# CSG2 (Mannosyl phosphorylinositol ceramide synthase regulatory protein CSG2), Saccharomyces cerevisiae [P35206]

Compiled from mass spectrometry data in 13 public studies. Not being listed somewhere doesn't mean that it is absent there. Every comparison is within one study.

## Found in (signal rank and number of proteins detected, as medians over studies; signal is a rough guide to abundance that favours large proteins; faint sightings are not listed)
- cultured cells: #2200 of 3800 (9 studies, middle half 2100 to 2400)

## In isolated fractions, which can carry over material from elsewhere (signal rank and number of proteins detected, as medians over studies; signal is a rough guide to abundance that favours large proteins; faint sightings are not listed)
- cultured cells, ER membranes, Rtn1 immunoisolation: #290 of 1600 (1 study)
- cultured cells, carbonate-washed membranes: #720 of 2900 (1 study)
- cultured cells, 12,000 g pellet: #1000 of 3600 (1 study)

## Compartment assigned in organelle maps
- endoplasmic reticulum: yeast cells

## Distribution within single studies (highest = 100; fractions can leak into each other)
- fractions of cultured cells: ER membranes, Rtn1 immunoisolation 100, carbonate-washed membranes 23, crude membranes 10, whole 3
- fractions of cultured cells: 12,000 g pellet 100, 6,000 g pellet 94, 24,000 g pellet 78, 1,000 g pellet 52, down to 78,000 g pellet 17

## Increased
- tunicamycin (4 h) vs untreated [wild-type Saccharomyces cerevisiae cells grown in SCD medium]: 3.6-fold (n=4)
- rpn4 deletion vs wild type, both untreated [wild-type Saccharomyces cerevisiae cells grown in SCD medium]: 2.1-fold (n=4)
- tunicamycin (4 h) vs untreated, in rpn4 deletion cells [wild-type Saccharomyces cerevisiae cells grown in SCD medium]: 2.1-fold (n=4)
- 8 mM DTT (2 h) vs untreated [whole-cell homogenate of Saccharomyces cerevisiae (strain SSY122) cells grown in SCD medium]: 4.1-fold (n=3)
- 2 ug/ml tunicamycin (3 h) vs untreated [whole-cell homogenate of Saccharomyces cerevisiae (strain SSY122) cells grown in SCD medium]: 2.7-fold (n=3)
- oleate vs glucose as carbon source [whole cells of Saccharomyces cerevisiae strain BY4741]: quantified only in oleate (n=4)

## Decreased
- nitrogen limitation (C/N 50) vs carbon limitation [Saccharomyces cerevisiae chemostat cultures at dilution rate 0.2 per hour]: 1.6-fold (n=2)

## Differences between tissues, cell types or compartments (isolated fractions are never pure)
- Elo3-isolated ER membranes vs whole cell lysate [Saccharomyces cerevisiae cells expressing Elo3 bait grown in SCD complete medium]: 11-fold higher (n=3)
- Rtn1-isolated ER membranes vs whole cell lysate [Saccharomyces cerevisiae cells expressing Rtn1 bait grown in SCD complete medium]: 8.4-fold higher (n=3)